**VIT_07s0005g03360 Malate dehydrogenase, Vitis vinifera**

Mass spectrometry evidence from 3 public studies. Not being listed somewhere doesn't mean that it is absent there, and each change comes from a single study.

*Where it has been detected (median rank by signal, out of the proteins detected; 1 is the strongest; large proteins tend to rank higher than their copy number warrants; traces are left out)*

- berry mesocarp  rank 20 of 1400 (1 study)
- leaf petiole (Vitis vinifera with Grapevine red blotch virus)  rank 50 of 4000 (1 study)
- berry skin  rank 29 of 1000 (1 study)
- berry skin (Vitis vinifera with Vitis berlandieri with Vitis riparia)  rank 29 of 1000 (1 study)
- leaf petiole  rank 82 of 3900 (1 study)
- berry skin (Vitis vinifera with Vitis labrusca)  rank 44 of 820 (1 study)
- leaf (Vitis vinifera with Grapevine red blotch virus)  rank 130 of 3000 (1 study)
- young leaf (Vitis vinifera with Grapevine red blotch virus)  rank 110 of 2400 (1 study)
- leaf  rank 120 of 2900 (1 study)
- young leaf  rank 120 of 2400 (1 study)